**Proteins released by first-trimester human placental explants into culture medium (1 to 182 of 364)**

Placental tissue from first-trimester pregnancies (7–10 weeks) was cut into small explants and cultured for 48 h under low oxygen in a protein-poor medium without added albumin. The medium was then spun to remove blood cells and debris and analysed as the explants' secretome. These are the untreated explants that serve as the baseline for nanoparticle exposures.

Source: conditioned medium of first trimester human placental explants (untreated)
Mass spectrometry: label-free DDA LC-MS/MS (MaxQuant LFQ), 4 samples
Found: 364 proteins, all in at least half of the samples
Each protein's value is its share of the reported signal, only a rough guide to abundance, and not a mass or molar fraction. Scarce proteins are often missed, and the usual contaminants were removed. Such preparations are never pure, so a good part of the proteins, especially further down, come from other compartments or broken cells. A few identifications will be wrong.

PPIB (Peptidyl-prolyl cis-trans isomerase B) — 8.1%, annotated in: virion and endoplasmic reticulum
PDIA3 (Protein disulfide-isomerase A3) — 7.5%, annotated in: endoplasmic reticulum and melanosome
ALB (Albumin) — 6.4%, annotated in: secreted
CALR (Calreticulin) — 5%, annotated in: endoplasmic reticulum and cytoplasm
HSPA5 (Endoplasmic reticulum chaperone BiP) — 3.6%, annotated in: endoplasmic reticulum and melanosome
H2AC14/H2AC12/H2AJ/… (Histone H2A type 1-J) — 2.9%, annotated in: nucleus and chromosome
H2BC14/H2BC15/H2BC9/… (Histone H2B type 1-M) — 2.8%, annotated in: nucleus and chromosome
H4C1 (Histone H4) — 2.7%, annotated in: nucleus and chromosome
HSP90B1 (Endoplasmin) — 2.2%, annotated in: endoplasmic reticulum and sarcoplasmic reticulum lumen
ACTG1 (Actin, cytoplasmic 2) — 2.2%, annotated in: cytoplasm and cytoskeleton
PDIA6 (Protein disulfide-isomerase A6) — 2%, annotated in: endoplasmic reticulum and cell membrane
HBG1 (Hemoglobin subunit gamma-1) — 2%
P4HB (Protein disulfide-isomerase) — 1.9%, annotated in: endoplasmic reticulum and melanosome
YWHAE (14-3-3 protein epsilon) — 1.8%, annotated in: nucleus and cytoplasm
APEX1 (DNA repair nuclease/redox regulator APEX1) — 1.8%, found in 3 of 4, annotated in: nucleus and nucleolus
HBZ (Hemoglobin subunit zeta) — 1.6%
IGHG1 (Immunoglobulin heavy constant gamma 1) — 1%, annotated in: secreted and cell membrane
FN1 (Fibronectin) — 0.99%, annotated in: secreted and extracellular space
YWHAZ (14-3-3 protein zeta/delta) — 0.95%, annotated in: cytoplasm and melanosome
LDHB (L-lactate dehydrogenase B chain) — 0.89%, annotated in: cytoplasm and mitochondrion
PFN1 (Profilin-1) — 0.88%, annotated in: cytoplasm and cytoskeleton
F13A1 (Coagulation factor XIII A chain) — 0.85%, annotated in: cytoplasm and secreted
SERPINE2 (Glia-derived nexin) — 0.83%, annotated in: secreted and extracellular space
HBE1 (Hemoglobin subunit epsilon) — 0.72%
GSTP1 (Glutathione S-transferase P) — 0.7%, annotated in: cytoplasm and mitochondrion
TF (Serotransferrin) — 0.67%, annotated in: secreted
IGHG2 (Immunoglobulin heavy constant gamma 2) — 0.67%, annotated in: secreted and cell membrane
PDIA4 (Protein disulfide-isomerase A4) — 0.65%, annotated in: endoplasmic reticulum and melanosome
PRKCSH (Glucosidase 2 subunit beta) — 0.64%, annotated in: endoplasmic reticulum
PGAM1 (Phosphoglycerate mutase 1) — 0.63%
KRT18 (Keratin, type I cytoskeletal 18) — 0.57%, annotated in: nucleus and cytoplasm
AFP (Alpha-fetoprotein) — 0.57%, annotated in: secreted
HBA1 (Hemoglobin subunit alpha) — 0.54%
IGKC (Immunoglobulin kappa constant) — 0.53%, annotated in: secreted and cell membrane
MYDGF (Myeloid-derived growth factor) — 0.51%, annotated in: secreted and endoplasmic reticulum
CFL1 (Cofilin-1) — 0.5%, annotated in: nucleus and cytoplasm
PNP (Purine nucleoside phosphorylase) — 0.5%, annotated in: cytoplasm
SERPINA1 (Alpha-1-antitrypsin) — 0.48%, annotated in: secreted and endoplasmic reticulum
TPI1 (Triosephosphate isomerase) — 0.48%, annotated in: cytoplasm
ENO1 (Alpha-enolase) — 0.48%, annotated in: cytoplasm and cell membrane
CALU (Calumenin) — 0.48%, annotated in: endoplasmic reticulum and Golgi
ERP44 (Endoplasmic reticulum resident protein 44) — 0.45%, annotated in: endoplasmic reticulum
PSG9 (Pregnancy-specific beta-1-glycoprotein 9) — 0.43%, annotated in: secreted
GAPDH (Glyceraldehyde-3-phosphate dehydrogenase) — 0.41%, annotated in: cytoplasm and cytosol
ALDOA (Fructose-bisphosphate aldolase A) — 0.4%, annotated in: cytoplasm and myofibril
SERPINE1 (Plasminogen activator inhibitor 1) — 0.39%, annotated in: secreted
VCP (Transitional endoplasmic reticulum ATPase) — 0.36%, annotated in: cytoplasm and cytosol
RCN1 (Reticulocalbin-1) — 0.35%, annotated in: endoplasmic reticulum
FKBP2 (Peptidyl-prolyl cis-trans isomerase FKBP2) — 0.34%, annotated in: endoplasmic reticulum
HSP90AA1 (Heat shock protein HSP 90-alpha) — 0.33%, annotated in: nucleus and cytoplasm
HSPA8 (Heat shock cognate 71 kDa protein) — 0.33%, annotated in: cytoplasm and melanosome
YWHAB (14-3-3 protein beta/alpha) — 0.32%, annotated in: cytoplasm and melanosome
TIMP1 (Metalloproteinase inhibitor 1) — 0.32%, annotated in: secreted
PGK1 (Phosphoglycerate kinase 1) — 0.31%, annotated in: cytoplasm and cytosol
CSH2/CSH1 (Chorionic somatomammotropin hormone 2) — 0.3%, annotated in: secreted
S100P (Protein S100-P) — 0.29%, annotated in: nucleus and cytoplasm
GANAB (Neutral alpha-glucosidase AB) — 0.29%, annotated in: endoplasmic reticulum and Golgi
TKT (Transketolase) — 0.28%
TPM4 (Tropomyosin alpha-4 chain) — 0.28%, annotated in: cytoplasm and cytoskeleton
TGM2 (Protein-glutamine gamma-glutamyltransferase 2) — 0.28%, annotated in: cytoplasm and cytosol
PRDX1 (Peroxiredoxin-1) — 0.28%, annotated in: cytoplasm and melanosome
EZR (Ezrin) — 0.27%, annotated in: apical cell membrane and cell projection
APOA1 (Apolipoprotein A-I) — 0.27%, annotated in: secreted
TUBA1B/TUBA4A (Tubulin alpha-1B chain) — 0.26%, annotated in: cytoplasm and cytoskeleton
GDI2 (Rab GDP dissociation inhibitor beta) — 0.25%, annotated in: cytoplasm and membrane
KRT8 (Keratin, type II cytoskeletal 8) — 0.25%, annotated in: cytoplasm and nucleus
FLT1 (Vascular endothelial growth factor receptor 1) — 0.25%, annotated in: cell membrane and endosome
PRG2 (Bone marrow proteoglycan) — 0.24%, found in 3 of 4, annotated in: secreted and cytoplasmic vesicle
HMGA1 (High mobility group protein HMG-I/HMG-Y) — 0.24%, annotated in: nucleus and chromosome
ACTN4 (Alpha-actinin-4) — 0.24%, annotated in: nucleus and cytoplasm
CALM3/CALM2/CALM1 (Calmodulin-3) — 0.24%, annotated in: cytoplasm and cytoskeleton
TALDO1 (Transaldolase) — 0.23%, annotated in: nucleus and cytoplasm
MESD (LRP chaperone MESD) — 0.23%, annotated in: endoplasmic reticulum
IGLL5/IGLC1 (Immunoglobulin lambda-like polypeptide 5) — 0.23%, found in 3 of 4, annotated in: secreted
YWHAG (14-3-3 protein gamma) — 0.23%, annotated in: cytoplasm and cytosol
EIF4A1 (Eukaryotic initiation factor 4A-I) — 0.22%, annotated in: cytoplasm and perinuclear region
FBLN1 (Fibulin-1) — 0.22%, annotated in: secreted and extracellular space
CNPY2 (Protein canopy homolog 2) — 0.22%, annotated in: endoplasmic reticulum
ENDOU (Uridylate-specific endoribonuclease) — 0.22%, annotated in: secreted
GPI (Glucose-6-phosphate isomerase) — 0.22%, annotated in: cytoplasm and secreted
PAGE4 (P antigen family member 4) — 0.21%, found in 3 of 4, annotated in: cytoplasm and nucleus
EEF2 (Elongation factor 2) — 0.21%, annotated in: cytoplasm and nucleus
IDH1 (Isocitrate dehydrogenase [NADP] cytoplasmic) — 0.21%, annotated in: cytoplasm and cytosol
POGLUT3 (Protein O-glucosyltransferase 3) — 0.2%, found in 3 of 4, annotated in: endoplasmic reticulum
ANXA1 (Annexin A1) — 0.2%, annotated in: nucleus and cytoplasm
SERPINB9 (Serpin B9) — 0.2%, annotated in: cytoplasm
PRDX6 (Peroxiredoxin-6) — 0.2%, annotated in: cytoplasm and lysosome
HSP90AB1 (Heat shock protein HSP 90-beta) — 0.2%, annotated in: cytoplasm and melanosome
CGB2/CGB7/CGB3/… (Choriogonadotropin subunit beta variant 2) — 0.2%, annotated in: secreted
H1-3 (Histone H1.3) — 0.19%, found in 3 of 4, annotated in: nucleus and chromosome
ERP29 (Endoplasmic reticulum resident protein 29) — 0.19%, annotated in: endoplasmic reticulum and melanosome
PRDX4 (Peroxiredoxin-4) — 0.19%, annotated in: cytoplasm and endoplasmic reticulum
BASP1 (Brain acid soluble protein 1) — 0.18%, annotated in: cell membrane and cell projection
PPIA (Peptidyl-prolyl cis-trans isomerase A) — 0.18%, annotated in: cytoplasm and secreted
LDHA (L-lactate dehydrogenase A chain) — 0.18%, annotated in: cytoplasm
COL6A3 (Collagen alpha-3(VI) chain) — 0.18%, annotated in: secreted and extracellular space
PSMA6 (Proteasome subunit alpha type-6) — 0.17%, annotated in: cytoplasm and nucleus
LCP1 (Plastin-2) — 0.17%, annotated in: cytoplasm and cytoskeleton
IGHG3 (Immunoglobulin heavy constant gamma 3) — 0.17%, found in 3 of 4, annotated in: secreted and cell membrane
SERPINF1 (Pigment epithelium-derived factor) — 0.17%, annotated in: secreted and melanosome
RPL23A (Large ribosomal subunit protein uL23) — 0.17%, annotated in: cytoplasm and nucleus
PSMA7/PSMA8 (Proteasome subunit alpha type-7) — 0.16%, annotated in: cytoplasm and nucleus
UGGT1 (UDP-glucose:glycoprotein glucosyltransferase 1) — 0.16%, annotated in: endoplasmic reticulum
ANXA5 (Annexin A5) — 0.16%, found in 3 of 4
LUM (Lumican) — 0.16%, annotated in: secreted and extracellular space
AKR1A1 (Aldo-keto reductase family 1 member A1) — 0.15%, found in 3 of 4, annotated in: cytoplasm and cytosol
NME1 (Nucleoside diphosphate kinase A) — 0.15%, annotated in: cytoplasm and nucleus
AHCY (Adenosylhomocysteinase) — 0.15%, annotated in: cytoplasm and melanosome
CNDP2 (Cytosolic non-specific dipeptidase) — 0.15%, annotated in: cytoplasm
TXNDC5 (Thioredoxin domain-containing protein 5) — 0.15%, annotated in: endoplasmic reticulum
HBB/HBD (Hemoglobin subunit beta) — 0.15%
AKR1B1 (Aldo-keto reductase family 1 member B1) — 0.14%, annotated in: cytoplasm
RPL10A (Large ribosomal subunit protein uL1) — 0.14%, annotated in: cytoplasm
IGFBP3 (Insulin-like growth factor-binding protein 3) — 0.14%, annotated in: secreted and nucleus
MDH1 (Malate dehydrogenase, cytoplasmic) — 0.14%, annotated in: cytoplasm and cytosol
TUBB/TUBB2B/TUBB2A (Tubulin beta chain) — 0.14%, annotated in: cytoplasm and cytoskeleton
VCL (Vinculin) — 0.14%, annotated in: cell membrane and cell junction
PSMA3 (Proteasome subunit alpha type-3) — 0.14%, annotated in: cytoplasm and nucleus
A2M (Alpha-2-macroglobulin) — 0.13%, annotated in: secreted
PSG3 (Pregnancy-specific beta-1-glycoprotein 3) — 0.13%, annotated in: secreted
SET/SETSIP (Protein SET) — 0.13%, annotated in: cytoplasm and cytosol
H2AZ2/H2AZ1 (Histone H2A.V) — 0.13%, annotated in: nucleus and chromosome
EEF1A1/EEF1A1P5 (Elongation factor 1-alpha 1) — 0.13%, found in 3 of 4, annotated in: cytoplasm and nucleus
HSPB1 (Heat shock protein beta-1) — 0.13%, found in 3 of 4, annotated in: cytoplasm and nucleus
RPL12 (Large ribosomal subunit protein uL11) — 0.12%, found in 3 of 4, annotated in: cytoplasm
PGD (6-phosphogluconate dehydrogenase, decarboxylating) — 0.12%, annotated in: cytoplasm
HNRNPA2B1 (Heterogeneous nuclear ribonucleoproteins A2/B1) — 0.12%, annotated in: nucleus and nucleoplasm
TXN (Thioredoxin) — 0.12%, annotated in: nucleus and cytoplasm
COL3A1 (Collagen alpha-1(III) chain) — 0.12%, found in 3 of 4, annotated in: secreted and extracellular space
KPNB1 (Importin subunit beta-1) — 0.11%, found in 3 of 4, annotated in: cytoplasm and nucleus
HSD17B1 (17-beta-hydroxysteroid dehydrogenase type 1) — 0.11%, annotated in: cytoplasm
ERAP1 (Endoplasmic reticulum aminopeptidase 1) — 0.11%, annotated in: endoplasmic reticulum
SPP1 (Osteopontin) — 0.11%, found in 3 of 4, annotated in: secreted
RPS28 (Small ribosomal subunit protein eS28) — 0.11%, found in 3 of 4, annotated in: cytoplasm and cytosol
PKM (Pyruvate kinase PKM) — 0.11%, annotated in: cytoplasm and nucleus
ARHGDIA (Rho GDP-dissociation inhibitor 1) — 0.11%, found in 3 of 4, annotated in: cytoplasm
SERPINB1 (Leukocyte elastase inhibitor) — 0.11%, annotated in: secreted and cytoplasm
PYGL (Glycogen phosphorylase, liver form) — 0.11%, annotated in: cytoplasm and cytosol
PSMB5 (Proteasome subunit beta type-5) — 0.11%, annotated in: cytoplasm and nucleus
PSMA4 (Proteasome subunit alpha type-4) — 0.1%, found in 3 of 4, annotated in: cytoplasm and nucleus
MSN (Moesin) — 0.1%, annotated in: cell membrane and cytoplasm
CANX (Calnexin) — 0.1%, annotated in: endoplasmic reticulum and mitochondrion
PRDX2 (Peroxiredoxin-2) — 0.1%, annotated in: cytoplasm
C3 (Complement C3) — 0.1%, annotated in: secreted and cell surface
SERPING1 (Plasma protease C1 inhibitor) — 0.1%, annotated in: secreted
CLIC1 (Chloride intracellular channel protein 1) — 0.1%, annotated in: nucleus and cytoplasm
RACK1 (Small ribosomal subunit protein RACK1) — 0.1%, found in 3 of 4, annotated in: cell membrane and cytoplasm
IGLC3/IGLC2/IGLC6/… (Immunoglobulin lambda constant 3) — 0.099%, found in 3 of 4, annotated in: secreted and cell membrane
RPL22 (Large ribosomal subunit protein eL22) — 0.099%, found in 3 of 4, annotated in: cytoplasm
COTL1 (Coactosin-like protein) — 0.098%, found in 3 of 4, annotated in: cytoplasm and cytoskeleton
IGHA1/IGHA2 (Immunoglobulin heavy constant alpha 1) — 0.098%, found in 2 of 4, annotated in: secreted and cell membrane
SERPINB6 (Serpin B6) — 0.097%, annotated in: cytoplasm
S100A11 (Protein S100-A11) — 0.097%, found in 3 of 4, annotated in: cytoplasm and nucleus
HSPE1 (10 kDa heat shock protein, mitochondrial) — 0.096%, annotated in: mitochondrion
TPM3 (Tropomyosin alpha-3 chain) — 0.095%, found in 3 of 4, annotated in: cytoplasm and cytoskeleton
ANXA2/ANXA2P2 (Annexin A2) — 0.094%, annotated in: secreted and extracellular space
KRT19 (Keratin, type I cytoskeletal 19) — 0.093%
TFRC (Transferrin receptor protein 1) — 0.092%, annotated in: cell membrane and melanosome
THBS1 (Thrombospondin-1) — 0.092%, annotated in: secreted and cell surface
KCTD12 (BTB/POZ domain-containing protein KCTD12) — 0.091%, annotated in: presynaptic cell membrane and postsynaptic cell membrane
HEXB (Beta-hexosaminidase subunit beta) — 0.091%, found in 3 of 4, annotated in: lysosome and cytoplasmic vesicle
MANF (Mesencephalic astrocyte-derived neurotrophic factor) — 0.089%, found in 3 of 4, annotated in: secreted and endoplasmic reticulum
TXNDC12 (Thioredoxin domain-containing protein 12) — 0.087%, found in 3 of 4, annotated in: endoplasmic reticulum
VIM (Vimentin) — 0.086%, found in 3 of 4, annotated in: cytoplasm and cytoskeleton
CTSL (Procathepsin L) — 0.086%, found in 3 of 4, annotated in: lysosome and apical cell membrane
ANXA6 (Annexin A6) — 0.085%, annotated in: cytoplasm and melanosome
PGM2 (Phosphopentomutase) — 0.085%, annotated in: cytoplasm and cytosol
ISYNA1 (Inositol-3-phosphate synthase 1) — 0.084%, annotated in: cytoplasm
PEBP1 (Phosphatidylethanolamine-binding protein 1) — 0.082%, annotated in: cytoplasm
FDX1 (Adrenodoxin, mitochondrial) — 0.082%, found in 3 of 4, annotated in: mitochondrion
HSPA1B/HSPA1A (Heat shock 70 kDa protein 1B) — 0.082%, annotated in: cytoplasm and cytoskeleton
EFEMP1 (EGF-containing fibulin-like extracellular matrix protein 1) — 0.081%, found in 3 of 4, annotated in: secreted and extracellular space
GSTO1 (Glutathione S-transferase omega-1) — 0.081%, found in 3 of 4, annotated in: cytoplasm and cytosol
PITPNA (Phosphatidylinositol transfer protein alpha isoform) — 0.081%, annotated in: cytoplasm and nucleus
HYOU1 (Hypoxia up-regulated protein 1) — 0.077%, annotated in: endoplasmic reticulum
H2BC21/H2BC3/H2BC17/… (Histone H2B type 2-E) — 0.077%, found in 3 of 4, annotated in: nucleus and chromosome
ERO1A (ERO1-like protein alpha) — 0.076%, annotated in: endoplasmic reticulum and Golgi
ANP32A (Acidic leucine-rich nuclear phosphoprotein 32 family member A) — 0.076%, found in 3 of 4, annotated in: nucleus and cytoplasm
PTMA (Prothymosin alpha) — 0.074%, annotated in: nucleus
AGT (Angiotensinogen) — 0.074%, found in 3 of 4, annotated in: secreted
UBA1 (Ubiquitin-like modifier-activating enzyme 1) — 0.072%, annotated in: cytoplasm and mitochondrion
HNRNPA1/HNRNPA1L2 (Heterogeneous nuclear ribonucleoprotein A1) — 0.072%, annotated in: nucleus and cytoplasm

Embryonic and fetal haemoglobins (zeta, epsilon, gamma) and alpha-fetoprotein rank high, as expected for early-pregnancy tissue that contains fetal blood. The top of the list is dominated by endoplasmic reticulum chaperones and folding enzymes such as PPIB, PDIA3, calreticulin and BiP, together with histones. This suggests that part of the medium's content comes from damaged or dying cells in the cut tissue, not only from classical secretion.